ANXA2, Annexin A2, Ovis aries

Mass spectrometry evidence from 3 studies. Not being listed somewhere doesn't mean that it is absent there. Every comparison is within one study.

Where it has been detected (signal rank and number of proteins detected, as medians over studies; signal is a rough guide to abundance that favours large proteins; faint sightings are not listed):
lymphatic muscle cells: #16 of 770 (1 study)
liver: #380 of 3400 (1 study)

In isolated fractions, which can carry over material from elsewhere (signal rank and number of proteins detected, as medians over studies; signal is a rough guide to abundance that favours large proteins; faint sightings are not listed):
amniotic epithelial cells, microvesicle-depleted culture medium: #36 of 2100 (1 study)
amniotic epithelial cells, culture medium: #58 of 2400 (1 study)